# nucleoside-diphosphate kinase (AK5) in Macaca fascicularis

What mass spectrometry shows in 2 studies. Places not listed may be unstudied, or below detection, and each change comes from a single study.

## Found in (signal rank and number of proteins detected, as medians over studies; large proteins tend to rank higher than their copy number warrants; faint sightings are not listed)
- cerebral cortex	no. 610 of 5300 (1 study)
- spinal cord	no. 1600 of 5200 (1 study)

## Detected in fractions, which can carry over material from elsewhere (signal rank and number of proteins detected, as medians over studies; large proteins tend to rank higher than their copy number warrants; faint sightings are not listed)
- cerebral cortex, synaptosomes	no. 1100 of 7900 (1 study)